## Binding-protein-dependent transport protein (BP3322) in Bordetella pertussis [Q7VU18]

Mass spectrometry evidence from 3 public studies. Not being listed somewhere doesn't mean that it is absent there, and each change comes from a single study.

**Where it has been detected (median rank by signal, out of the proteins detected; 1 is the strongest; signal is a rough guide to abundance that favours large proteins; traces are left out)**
* cultured cells  #790 of 1900 (2 studies, 600 to 980)

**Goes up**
* hfq deletion vs wild type, both in iron-replete medium — Bordetella pertussis Tohama I cultured in Steiner-Scholte medium — 11× (n=4)
* hfq deletion vs wild type, both in iron-depleted medium — Bordetella pertussis Tohama I cultured in Steiner-Scholte medium — quantified only in hfq mutant iron-depleted (n=4)

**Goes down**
* iron-depleted vs iron-replete medium, wild type — Bordetella pertussis Tohama I cultured in Steiner-Scholte medium — quantified only in WT iron-replete (n=4)
* iron-depleted vs iron-replete medium, hfq mutant — Bordetella pertussis Tohama I cultured in Steiner-Scholte medium — 3.9× (n=4)